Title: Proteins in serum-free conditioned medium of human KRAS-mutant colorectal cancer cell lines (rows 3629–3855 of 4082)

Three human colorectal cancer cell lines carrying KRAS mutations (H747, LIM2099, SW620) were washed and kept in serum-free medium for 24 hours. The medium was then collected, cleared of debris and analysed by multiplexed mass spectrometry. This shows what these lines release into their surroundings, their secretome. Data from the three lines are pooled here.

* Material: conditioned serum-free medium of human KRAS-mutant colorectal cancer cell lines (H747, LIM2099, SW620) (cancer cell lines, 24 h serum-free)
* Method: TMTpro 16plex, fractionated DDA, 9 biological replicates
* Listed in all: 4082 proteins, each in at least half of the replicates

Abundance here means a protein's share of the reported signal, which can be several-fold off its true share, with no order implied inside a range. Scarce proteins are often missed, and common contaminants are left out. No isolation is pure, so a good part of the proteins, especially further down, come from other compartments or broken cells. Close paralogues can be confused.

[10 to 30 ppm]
* ACAA1 – 3-ketoacyl-CoA thiolase, peroxisomal [P09110]  usual location: peroxisome
* ACOX1 – Peroxisomal acyl-coenzyme A oxidase 1 [Q15067]  usual location: peroxisome
* ACTB – Actin, cytoplasmic 1 [P60709]  usual location: cytoplasm and cytoskeleton
* ADAMTS2 – A disintegrin and metalloproteinase with thrombospondin motifs 2 [O95450]  usual location: secreted and extracellular space
* ADAMTSL2 – ADAMTS-like protein 2 [Q86TH1]  usual location: secreted
* AGO1 – Protein argonaute-1 [Q9UL18]  usual location: cytoplasm and p-body
* AKT1 – RAC-alpha serine/threonine-protein kinase [P31749]  usual location: cytoplasm and nucleus
* ANAPC1 – Anaphase-promoting complex subunit 1 [Q9H1A4]
* ANAPC16 – Anaphase-promoting complex subunit 16 [Q96DE5]  usual location: cytoplasm and nucleus
* ANKRD17 – Ankyrin repeat domain-containing protein 17 [O75179]  usual location: cytoplasm and nucleus
* ANKRD50 – Ankyrin repeat domain-containing protein 50 [Q9ULJ7]  usual location: endosome
* AP1S2 – AP-1 complex subunit sigma-2 [P56377]  usual location: Golgi and cytoplasmic vesicle membrane
* APPL2 – DCC-interacting protein 13-beta [Q8NEU8]  usual location: early endosome membrane and nucleus
* ARFGEF2 – Brefeldin A-inhibited guanine nucleotide-exchange protein 2 [Q9Y6D5]  usual location: cytoplasm and membrane
* ARHGEF16 – Rho guanine nucleotide exchange factor 16 [Q5VV41]  usual location: cytoplasm
* ARMC8 – Armadillo repeat-containing protein 8 [Q8IUR7]  usual location: nucleus and cytoplasm
* ASAP1 – Arf-GAP with SH3 domain, ANK repeat and PH domain-containing protein 1 [Q9ULH1]  usual location: cytoplasm and membrane
* ASCC2 – Activating signal cointegrator 1 complex subunit 2 [Q9H1I8]  usual location: nucleus
* ASPSCR1 – Tether containing UBX domain for GLUT4 [Q9BZE9]  usual location: endomembrane system and endoplasmic reticulum
* ATF2 – Cyclic AMP-dependent transcription factor ATF-2 [P15336]  usual location: nucleus and cytoplasm
* AURKA – Aurora kinase A [O14965]  usual location: cytoplasm and cytoskeleton
* BACC1 – BPTF-associated chromatin complex component 1 [Q8IXM2]  usual location: nucleus
* BAZ1B – Tyrosine-protein kinase BAZ1B [Q9UIG0]  usual location: nucleus
* BOLA3 – BolA-like protein 3 [Q53S33]  usual location: mitochondrion
* C1orf50 – Uncharacterized protein C1orf50 [Q9BV19]
* C1QTNF1 – Complement C1q tumor necrosis factor-related protein 1 [Q9BXJ1]  usual location: secreted
* C4A – Complement C4-A [P0C0L4]  usual location: secreted and synapse
* CCDC112 – Coiled-coil domain-containing protein 112 [Q8NEF3]  usual location: cytoplasm and cytoskeleton
* CCDC126 – Coiled-coil domain-containing protein 126 [Q96EE4]  usual location: secreted
* CD276 – CD276 antigen [Q5ZPR3]  usual location: membrane
* CD40 – Tumor necrosis factor receptor superfamily member 5 [P25942]  usual location: cell membrane and secreted
* CENPV – Centromere protein V [Q7Z7K6]  usual location: chromosome and centromere
* CHML – Rab proteins geranylgeranyltransferase component A 2 [P26374]  usual location: cytoplasm and cytosol
* CHPF – Chondroitin sulfate synthase 2 [Q8IZ52]  usual location: Golgi and cytoplasm
* CHRAC1 – Chromatin accessibility complex protein 1 [Q9NRG0]  usual location: nucleus
* CLEC3B – Tetranectin [P05452]  usual location: secreted
* CNOT10 – CCR4-NOT transcription complex subunit 10 [Q9H9A5]  usual location: cytoplasm and nucleus
* COG5 – Conserved oligomeric Golgi complex subunit 5 [Q9UP83]  usual location: cytoplasm and cytosol
* COG7 – Conserved oligomeric Golgi complex subunit 7 [P83436]  usual location: Golgi
* COMMD6 – COMM domain-containing protein 6 [Q7Z4G1]  usual location: nucleus and cytoplasm
* CTDP1 – RNA polymerase II subunit A C-terminal domain phosphatase [Q9Y5B0]  usual location: nucleus and cytoplasm
* CTNNA2 – Catenin alpha-2 [P26232]  usual location: cell membrane and cytoplasm
* CYC1 – Cytochrome c1, heme protein, mitochondrial [P08574]  usual location: mitochondrion
* CYTL1 – Cytokine-like protein 1 [Q9NRR1]  usual location: secreted
* DDHD2 – Triacylglycerol hydrolase DDHD2 [O94830]  usual location: cytoplasm and cytosol
* DDX20 – Probable ATP-dependent RNA helicase DDX20 [Q9UHI6]  usual location: cytoplasm and nucleus
* DDX3Y – ATP-dependent RNA helicase DDX3Y [O15523]  usual location: cytoplasm and nucleus
* DDX41 – Probable ATP-dependent RNA helicase DDX41 [Q9UJV9]  usual location: nucleus and cytoplasm
* DDX55 – ATP-dependent RNA helicase DDX55 [Q8NHQ9]  usual location: nucleus and nucleoplasm
* DHX30 – ATP-dependent RNA helicase DHX30 [Q7L2E3]  usual location: cytoplasm and mitochondrion
* DHX37 – Probable ATP-dependent RNA helicase DHX37 [Q8IY37]  usual location: nucleus and nucleolus
* DMAP1 – DNA methyltransferase 1-associated protein 1 [Q9NPF5]  usual location: nucleus and cytoplasm
* DNAJC1 – DnaJ homolog subfamily C member 1 [Q96KC8]  usual location: endoplasmic reticulum and nucleus
* DOCK9 – Dedicator of cytokinesis protein 9 [Q9BZ29]  usual location: endomembrane system
* DUS2 – tRNA-dihydrouridine(20) synthase [NAD(P)+]-like [Q9NX74]  usual location: cytoplasm and endoplasmic reticulum
* DUSP12 – Dual specificity protein phosphatase 12 [Q9UNI6]  usual location: nucleus and cytoplasm
* DVL2 – Segment polarity protein dishevelled homolog DVL-2 [O14641]  usual location: cell membrane and cytoplasm
* EDC3 – Enhancer of mRNA-decapping protein 3 [Q96F86]  usual location: cytoplasm and p-body
* EFL1 – Elongation factor-like GTPase 1 [Q7Z2Z2]
* EGLN1 – Egl nine homolog 1 [Q9GZT9]  usual location: cytoplasm and nucleus
* EIF2D – Eukaryotic translation initiation factor 2D [P41214]  usual location: cytoplasm
* ELMO2 – Engulfment and cell motility protein 2 [Q96JJ3]  usual location: cytoplasm and cytosol
* ELP2 – Elongator complex protein 2 [Q6IA86]  usual location: cytoplasm and nucleus
* EPHA1 – Ephrin type-A receptor 1 [P21709]  usual location: cell membrane
* EPHB3 – Ephrin type-B receptor 3 [P54753]  usual location: cell membrane and cell projection
* ERCC3 – General transcription and DNA repair factor IIH helicase/translocase subunit XPB [P19447]  usual location: nucleus
* ESRP1 – Epithelial splicing regulatory protein 1 [Q6NXG1]  usual location: nucleus
* EVA1B – Protein eva-1 homolog B [Q9NVM1]  usual location: membrane
* EXOC1 – Exocyst complex component 1 [Q9NV70]  usual location: midbody and midbody ring
* EXOC3 – Exocyst complex component 3 [O60645]  usual location: cytoplasm and perinuclear region
* FAF2 – FAS-associated factor 2 [Q96CS3]  usual location: cytoplasm and lipid droplet
* FAM83H – Protein FAM83H [Q6ZRV2]  usual location: cytoplasm and cytoskeleton
* FIS1 – Mitochondrial fission 1 protein [Q9Y3D6]  usual location: mitochondrion and peroxisome
* FN1 – Fibronectin [P02751]  usual location: secreted and extracellular space
* FNBP1 – Formin-binding protein 1 [Q96RU3]  usual location: cytoplasm and cytoskeleton
* FUT8 – Alpha-(1,6)-fucosyltransferase [Q9BYC5]  usual location: Golgi
* GALNT6 – Polypeptide N-acetylgalactosaminyltransferase 6 [Q8NCL4]  usual location: Golgi
* GALNTL6 – Polypeptide N-acetylgalactosaminyltransferase-like 6 [Q49A17]  usual location: Golgi
* GINS2 – DNA replication complex GINS protein PSF2 [Q9Y248]  usual location: nucleus and chromosome
* GLMN – Glomulin [Q92990]
* GNA13 – Guanine nucleotide-binding protein subunit alpha-13 [Q14344]  usual location: cell membrane and melanosome
* GOLPH3 – Golgi phosphoprotein 3 [Q9H4A6]  usual location: Golgi and mitochondrion
* GPC4 – Glypican-4 [O75487]  usual location: cell membrane and secreted
* H2AZ2 – Histone H2A.V [Q71UI9]  usual location: nucleus and chromosome
* HACD3 – Very-long-chain (3R)-3-hydroxyacyl-CoA dehydratase 3 [Q9P035]  usual location: endoplasmic reticulum
* HEG1 – Protein HEG homolog 1 [Q9ULI3]  usual location: cell membrane and cell junction
* HELLS – Lymphoid-specific helicase [Q9NRZ9]  usual location: nucleus
* HIF1AN – Hypoxia-inducible factor 1-alpha inhibitor [Q9NWT6]  usual location: nucleus and cytoplasm
* HMMR – Hyaluronan mediated motility receptor [O75330]  usual location: cell surface and cytoplasm
* HNMT – Histamine N-methyltransferase [P50135]  usual location: cytoplasm
* HOMER1 – Homer protein homolog 1 [Q86YM7]  usual location: cytoplasm and postsynaptic density
* HTT – Huntingtin [P42858]  usual location: cytoplasm and nucleus
* ICAM5 – Intercellular adhesion molecule 5 [Q9UMF0]  usual location: membrane
* IDH3B – Isocitrate dehydrogenase [NAD] subunit beta, mitochondrial [O43837]  usual location: mitochondrion
* IL13RA1 – Interleukin-13 receptor subunit alpha-1 [P78552]  usual location: membrane
* ILF3 – Interleukin enhancer-binding factor 3 [Q12906]  usual location: nucleus and nucleolus
* INPPL1 – Phosphatidylinositol 3,4,5-trisphosphate 5-phosphatase 2 [O15357]  usual location: cytoplasm and cytosol
* ISLR – Immunoglobulin superfamily containing leucine-rich repeat protein [O14498]  usual location: secreted
* ITGA4 – Integrin alpha-4 [P13612]  usual location: membrane
* JAM3 – Junctional adhesion molecule C [Q9BX67]  usual location: cell membrane and cell junction
* KCTD12 – BTB/POZ domain-containing protein KCTD12 [Q96CX2]  usual location: presynaptic cell membrane and postsynaptic cell membrane
* KIF1B – Kinesin-like protein KIF1B [O60333]  usual location: cytoplasm and cytoskeleton
* KIF21A – Kinesin-like protein KIF21A [Q7Z4S6]  usual location: cytoplasm and cytoskeleton
* KIF5C – Kinesin heavy chain isoform 5C [O60282]  usual location: cytoplasm and cytoskeleton
* KNOP1 – Lysine-rich nucleolar protein 1 [Q1ED39]  usual location: nucleus and nucleolus
* LEMD2 – LEM domain-containing protein 2 [Q8NC56]  usual location: nucleus and cytoplasm
* LGALS7 – Galectin-7 [P47929]  usual location: cytoplasm and nucleus
* LGALSL – Galectin-related protein [Q3ZCW2]
* LIMD1 – LIM domain-containing protein 1 [Q9UGP4]  usual location: cytoplasm and nucleus
* LRATD2 – Protein LRATD2 [Q96KN1]
* LRRC57 – Leucine-rich repeat-containing protein 57 [Q8N9N7]  usual location: membrane
* LSM1 – U6 snRNA-associated Sm-like protein LSm1 [O15116]  usual location: cytoplasm and p-body
* MAP3K20 – Mitogen-activated protein kinase kinase kinase 20 [Q9NYL2]  usual location: cytoplasm and nucleus
* MAPT – Microtubule-associated protein tau [P10636]  usual location: cytoplasm and cytosol
* MCRIP1 – Mapk-regulated corepressor-interacting protein 1 [C9JLW8]  usual location: nucleus and cytoplasm
* MED14 – Mediator of RNA polymerase II transcription subunit 14 [O60244]  usual location: nucleus
* METTL3 – N(6)-adenosine-methyltransferase catalytic subunit METTL3 [Q86U44]  usual location: nucleus and cytoplasm
* MFAP4 – Microfibril-associated glycoprotein 4 [P55083]  usual location: secreted and extracellular space
* MGMT – Methylated-DNA--protein-cysteine methyltransferase [P16455]  usual location: nucleus
* MIA2 – Melanoma inhibitory activity protein 2 [Q96PC5]  usual location: endoplasmic reticulum
* MNAT1 – CDK-activating kinase assembly factor MAT1 [P51948]  usual location: nucleus
* MOGS – Mannosyl-oligosaccharide glucosidase [Q13724]  usual location: endoplasmic reticulum
* MPP1 – 55 kDa erythrocyte membrane protein [Q00013]  usual location: cell membrane and cell projection
* MRPL39 – Large ribosomal subunit protein mL39 [Q9NYK5]  usual location: mitochondrion
* MSRA – Mitochondrial peptide methionine sulfoxide reductase [Q9UJ68]  usual location: mitochondrion and cytoplasm
* MT2A – Metallothionein-2 [P02795]
* MTMR2 – Phosphatidylinositol-3,5-bisphosphate 3-phosphatase MTMR2 [Q13614]  usual location: cytoplasm and early endosome membrane
* NAA30 – N-alpha-acetyltransferase 30 [Q147X3]  usual location: cytoplasm and nucleus
* NAXD – ATP-dependent (S)-NAD(P)H-hydrate dehydratase [Q8IW45]  usual location: mitochondrion
* NCK2 – Cytoplasmic protein NCK2 [O43639]  usual location: cytoplasm and endoplasmic reticulum
* NFATC2IP – NFATC2-interacting protein [Q8NCF5]  usual location: nucleus and cytoplasm
* NGLY1 – Peptide-N(4)-(N-acetyl-beta-glucosaminyl)asparagine amidase [Q96IV0]  usual location: cytoplasm
* NMNAT1 – Nicotinamide/nicotinic acid mononucleotide adenylyltransferase 1 [Q9HAN9]  usual location: nucleus
* NMT2 – Glycylpeptide N-tetradecanoyltransferase 2 [O60551]  usual location: cytoplasm and membrane
* NONO – Non-POU domain-containing octamer-binding protein [Q15233]  usual location: nucleus and nucleolus
* NOP53 – Ribosome biogenesis protein NOP53 [Q9NZM5]  usual location: nucleus and nucleolus
* NPTN – Neuroplastin [Q9Y639]  usual location: cell membrane and postsynaptic density
* NPY – Pro-neuropeptide Y [P01303]  usual location: secreted and cytoplasmic vesicle
* NSA2 – Ribosome biogenesis protein NSA2 homolog [O95478]  usual location: nucleus and nucleolus
* NUBP1 – Cytosolic Fe-S cluster assembly factor NUBP1 [P53384]  usual location: cytoplasm and nucleus
* NUDT16L1 – Tudor-interacting repair regulator protein [Q9BRJ7]  usual location: nucleus
* NUF2 – Kinetochore protein Nuf2 [Q9BZD4]  usual location: nucleus and chromosome
* NUP205 – Nuclear pore complex protein Nup205 [Q92621]  usual location: nucleus and nuclear pore complex
* NUP58 – Nucleoporin p58/p45 [Q9BVL2]  usual location: nucleus and nuclear pore complex
* OXSM – 3-oxoacyl-[acyl-carrier-protein] synthase, mitochondrial [Q9NWU1]  usual location: mitochondrion
* PARD3 – Partitioning defective 3 homolog [Q8TEW0]  usual location: cytoplasm and endomembrane system
* PARVB – Beta-parvin [Q9HBI1]  usual location: cell junction and focal adhesion
* PAXBP1 – PAX3- and PAX7-binding protein 1 [Q9Y5B6]  usual location: nucleus
* PCYOX1 – Prenylcysteine oxidase 1 [Q9UHG3]  usual location: lysosome
* PDPR – Pyruvate dehydrogenase phosphatase regulatory subunit, mitochondrial [Q8NCN5]  usual location: mitochondrion
* PGAM1 – Phosphoglycerate mutase 1 [P18669]
* PHKA1 – Phosphorylase b kinase regulatory subunit alpha, skeletal muscle isoform [P46020]  usual location: cell membrane
* PHLDB1 – Pleckstrin homology-like domain family B member 1 [Q86UU1]
* PIH1D1 – PIH1 domain-containing protein 1 [Q9NWS0]  usual location: nucleus
* PIP4K2A – Phosphatidylinositol 5-phosphate 4-kinase type-2 alpha [P48426]  usual location: cell membrane and nucleus
* POLA1 – DNA polymerase alpha catalytic subunit [P09884]  usual location: nucleus and cytoplasm
* POLR2I – DNA-directed RNA polymerase II subunit RPB9 [P36954]  usual location: nucleus and nucleolus
* POP4 – Ribonuclease P protein subunit p29 [O95707]  usual location: nucleus and nucleolus
* PRC1 – Protein regulator of cytokinesis 1 [O43663]  usual location: nucleus and cytoplasm
* PRKAR1B – cAMP-dependent protein kinase type I-beta regulatory subunit [P31321]  usual location: cell membrane
* PTP4A2 – Protein tyrosine phosphatase type IVA 2 [Q12974]  usual location: cell membrane and early endosome
* PTPRZ1 – Receptor-type tyrosine-protein phosphatase zeta [P23471]  usual location: cell membrane and secreted
* PYROXD1 – Pyridine nucleotide-disulfide oxidoreductase domain-containing protein 1 [Q8WU10]  usual location: nucleus and cytoplasm
* RAB21 – Ras-related protein Rab-21 [Q9UL25]  usual location: endoplasmic reticulum and Golgi
* RAB3GAP2 – Rab3 GTPase-activating protein non-catalytic subunit [Q9H2M9]  usual location: cytoplasm and endoplasmic reticulum
* RAC2 – Ras-related C3 botulinum toxin substrate 2 [P15153]  usual location: cytoplasm
* RIOK2 – Serine/threonine-protein kinase RIO2 [Q9BVS4]  usual location: cytoplasm
* RPN2 – Dolichyl-diphosphooligosaccharide--protein glycosyltransferase subunit 2 [P04844]  usual location: endoplasmic reticulum
* RPRD1A – Regulation of nuclear pre-mRNA domain-containing protein 1A [Q96P16]  usual location: nucleus
* RRAGC – Ras-related GTP-binding protein C [Q9HB90]  usual location: cytoplasm and nucleus
* RSBN1L – Lysine-specific demethylase RSBN1L [Q6PCB5]  usual location: nucleus
* RUFY1 – RUN and FYVE domain-containing protein 1 [Q96T51]  usual location: early endosome membrane
* SARS2 – Serine--tRNA ligase, mitochondrial [Q9NP81]  usual location: mitochondrion
* SCYL1 – N-terminal kinase-like protein [Q96KG9]  usual location: cytoplasm and cytoskeleton
* SEC14L2 – SEC14-like protein 2 [O76054]  usual location: cytoplasm and nucleus
* SHOC2 – Leucine-rich repeat protein SHOC-2 [Q9UQ13]  usual location: cytoplasm and nucleus
* SLC39A14 – Metal cation symporter ZIP14 [Q15043]  usual location: cell membrane and apical cell membrane
* SLC7A6OS – Probable RNA polymerase II nuclear localization protein SLC7A6OS [Q96CW6]  usual location: cytoplasm and nucleus
* SMAP2 – Stromal membrane-associated protein 2 [Q8WU79]  usual location: cytoplasm
* SNX8 – Sorting nexin-8 [Q9Y5X2]  usual location: early endosome membrane
* SP100 – Nuclear autoantigen Sp-100 [P23497]  usual location: nucleus and pml body
* SPECC1 – Cytospin-B [Q5M775]  usual location: nucleus and membrane
* SPRYD4 – SPRY domain-containing protein 4 [Q8WW59]
* SRGAP1 – SLIT-ROBO Rho GTPase-activating protein 1 [Q7Z6B7]
* STARD10 – START domain-containing protein 10 [Q9Y365]  usual location: cell projection and cilium
* STK3 – Serine/threonine-protein kinase 3 [Q13188]  usual location: cytoplasm and nucleus
* STRBP – Spermatid perinuclear RNA-binding protein [Q96SI9]  usual location: cytoplasm
* SYF2 – Pre-mRNA-splicing factor SYF2 [O95926]  usual location: nucleus
* SYNJ2BP – Synaptojanin-2-binding protein [P57105]  usual location: mitochondrion
* SYNRG – Synergin gamma [Q9UMZ2]  usual location: cytoplasm and Golgi
* TAF10 – Transcription initiation factor TFIID subunit 10 [Q12962]  usual location: nucleus
* TAPBP – Tapasin [O15533]  usual location: endoplasmic reticulum
* TATDN3 – Deoxyribonuclease TATDN3 [Q17R31]  usual location: nucleus
* TBC1D4 – TBC1 domain family member 4 [O60343]  usual location: cytoplasm
* TBCE – Tubulin-specific chaperone E [Q15813]  usual location: cytoplasm and cytoskeleton
* TBL2 – Transducin beta-like protein 2 [Q9Y4P3]
* TBL3 – Transducin beta-like protein 3 [Q12788]  usual location: nucleus and nucleolus
* TFCP2 – Alpha-globin transcription factor CP2 [Q12800]  usual location: nucleus
* TFF3 – Trefoil factor 3 [Q07654]  usual location: secreted and extracellular space
* TJAP1 – Tight junction-associated protein 1 [Q5JTD0]  usual location: Golgi and cell junction
* TM9SF1 – Transmembrane 9 superfamily member 1 [O15321]  usual location: lysosome and cytoplasmic vesicle
* TM9SF3 – Transmembrane 9 superfamily member 3 [Q9HD45]  usual location: membrane
* TRIM21 – E3 ubiquitin-protein ligase TRIM21 [P19474]  usual location: cytoplasm and cytoplasmic vesicle
* TST – Thiosulfate sulfurtransferase [Q16762]  usual location: mitochondrion
* TUBGCP3 – Gamma-tubulin complex component 3 [Q96CW5]  usual location: cytoplasm and cytoskeleton
* UACA – Uveal autoantigen with coiled-coil domains and ankyrin repeats [Q9BZF9]  usual location: nucleus and cytoplasm
* UBE2E2 – Ubiquitin-conjugating enzyme E2 E2 [Q96LR5]
* UBE2G1 – Ubiquitin-conjugating enzyme E2 G1 [P62253]
* UBE2L5 – Ubiquitin-conjugating enzyme E2 L5 [A0A1B0GUS4]
* UBE4B – Ubiquitin conjugation factor E4 B [O95155]  usual location: cytoplasm and nucleus
* UBR1 – E3 ubiquitin-protein ligase UBR1 [Q8IWV7]  usual location: cytoplasm and cytosol
* UQCRB – Cytochrome b-c1 complex subunit 7 [P14927]  usual location: mitochondrion
* VPS16 – Vacuolar protein sorting-associated protein 16 homolog [Q9H269]  usual location: late endosome membrane and lysosome
* VPS28 – Vacuolar protein sorting-associated protein 28 homolog [Q9UK41]  usual location: cell membrane and late endosome membrane
* VPS4A – Vacuolar protein sorting-associated protein 4A [Q9UN37]  usual location: late endosome membrane and midbody
* VWA5A – von Willebrand factor A domain-containing protein 5A [O00534]
* WDR75 – WD repeat-containing protein 75 [Q8IWA0]  usual location: nucleus and nucleolus
* WIZ – Protein Wiz [O95785]  usual location: nucleus
* XPNPEP3 – Xaa-Pro aminopeptidase 3 [Q9NQH7]  usual location: mitochondrion and cytoplasm
* XYLT1 – Xylosyltransferase 1 [Q86Y38]  usual location: Golgi and secreted
* YARS2 – Tyrosine--tRNA ligase, mitochondrial [Q9Y2Z4]  usual location: mitochondrion
* YTHDF1 – YTH domain-containing family protein 1 [Q9BYJ9]  usual location: cytoplasm and p-body
* YY2 – Transcription factor YY2 [O15391]  usual location: nucleus
* ZBTB7A – Zinc finger and BTB domain-containing protein 7A [O95365]  usual location: nucleus
* ZC3HC1 – Zinc finger C3HC-type protein 1 [Q86WB0]  usual location: nucleus
* ZNHIT6 – Box C/D snoRNA protein 1 [Q9NWK9]
* ZZEF1 – Zinc finger ZZ-type and EF-hand domain-containing protein 1 [O43149]